Spg11 SPG11 vesicle trafficking associated, spatacsin in Rattus norvegicus [A0A0G2JZP7]

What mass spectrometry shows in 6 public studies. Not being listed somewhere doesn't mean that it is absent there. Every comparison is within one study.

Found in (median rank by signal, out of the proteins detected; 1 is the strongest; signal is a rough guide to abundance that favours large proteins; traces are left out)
* Sertoli cells — rank 740 of 4400 (1 study)
* spermatocytes — rank 1500 of 4300 (1 study)
* spermatids — rank 1600 of 4200 (1 study)
* PC12 cells — rank 2100 of 3900 (1 study)
* cortical neurons — rank 2500 of 4700 (1 study)
* NR8383 cells — rank 3700 of 6000 (1 study)
* bone marrow mesenchymal stromal cells — rank 4400 of 7300 (1 study)
* INS-1E cells — rank 6400 of 10000 (1 study)